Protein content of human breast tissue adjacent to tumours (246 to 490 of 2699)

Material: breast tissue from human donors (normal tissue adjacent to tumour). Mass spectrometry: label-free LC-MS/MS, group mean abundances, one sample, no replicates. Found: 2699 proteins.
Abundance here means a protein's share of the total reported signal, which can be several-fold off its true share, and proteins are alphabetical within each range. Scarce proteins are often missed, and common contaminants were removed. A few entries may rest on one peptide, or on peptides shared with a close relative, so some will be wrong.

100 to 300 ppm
- ACO1
- ACOT2
- ACTR3
- ADH5
- AFM
- AGT
- AHCY
- AKAP12
- ALAD
- ALDH6A1
- ALDOC
- ANP32A
- APMAP
- APOC3
- APOE
- ARHGDIB
- ARPC4-TTLL3
- ASPH
- ATL3
- ATP5PO
- AZGP1
- C1QBP
- CALD1
- CAND1
- CAPNS1
- CAPZB
- CBX3
- CCT3
- CD47
- CD9
- CDC42
- CKB
- CLU
- CNN1
- COL18A1
- COL6A6
- COX4I1
- CPNE1
- CPNE3
- CSRP1
- CSTB
- CTSG
- CYC1
- DDX17
- DDX39B
- DECR1
- DLAT
- DLD
- DLST
- DPYSL2
- ECH1
- ESD
- ESYT1
- F2
- FABP5
- FBLN1
- FERMT2
- FMOD
- FN1
- GATD3B
- GLO1
- GPX1
- GPX3
- GRHPR
- GSTM3
- H2AC18
- H2AZ1
- H2BC11
- H3-3A
- HBD
- HNRNPA1
- HNRNPU
- HRG
- HSP90AA1
- HSPA9
- HSPB6
- IDH3A
- IGKV3-20
- IGLC2
- ITIH4
- KNG1
- KRT18
- LAMC1
- LAMP1
- MACROH2A1
- MAOB
- MAP4
- MIF
- MT-CO2
- MTCH2
- MYL12A
- NCL
- NDRG2
- NPM1
- OGDH
- ORM2
- PCYOX1
- PDCD6
- PDHA1
- PDIA6
- PGD
- PHB2
- POSTN
- PPA1
- PPP1CA
- PPP2R1A
- PTBP1
- PYGB
- PYGL
- RAB11B
- RAC1
- RNH1
- RPL17-C18orf32
- RPS10
- RPS18
- RPS20
- RPS25
- RPS3
- RTN4
- S100A1
- S100A4
- SEC31A
- SEPTIN7
- SEPTIN9
- SERPINH1
- SLC25A3
- SLC4A1
- SRP9
- SRSF1
- SYNCRIP
- TALDO1
- TLN2
- TNXB
- TPD52L2
- TPP1
- TPSB2
- TTR
- UBA1
- UBE2N
- UGDH
- VCAN
- VDAC2
- XRCC5
- XRCC6
- YES1

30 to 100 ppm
- ABHD14B
- ACLY
- AHSG
- AKR1C2
- AKR1C3
- ALDH1L1
- ANXA11
- APOD
- APRT
- ARHGAP1
- ARHGDIA
- ATP5PD
- BCAP31
- BTF3
- C1R
- CAPZA1
- CCT2
- CCT6A
- CLIC1
- COL1A1
- CSMD3
- CTNND1
- CZIB
- DCXR
- DPYSL3
- EHD1
- EIF5A
- EIF6
- ERAP1
- ETFA
- FUS
- G6PD
- GC
- GNB1
- GPNMB
- GPX4
- GSTO1
- H1-0
- H3BNC9 40S ribosomal protein S17
- HIBADH
- HINT2
- HNRNPA3
- HNRNPC
- HNRNPD
- HSD17B12
- HSPG2
- ILF2
- IPO5
- IQGAP2
- KPNB1
- LCP1
- LRP1
- MGST3
- MYLK
- NEDD8
- NHP2
- NPEPPS
- OLFML1
- PA2G4
- PCBP2
- PDXK
- PEA15
- PFKL
- PHGDH
- PML
- PRKCSH
- PSMD11
- PSME1
- RAB14
- RAB7A
- RACK1
- RAN
- RPL10A
- RPL13
- RPL19
- RPL26
- RPL5
- RPLP2
- RPN2
- RPS12
- RPS2
- RPS3A
- RPS6
- SAMHD1
- SDHA
- SERPIND1
- SFN
- SFPQ
- SFXN3
- SH3BGRL
- ST13
- TCP1
- TMED10
- TMEM109
- TNS1
- TPM2
- TPR
- TUBB4B
- TXN
- UBE2L3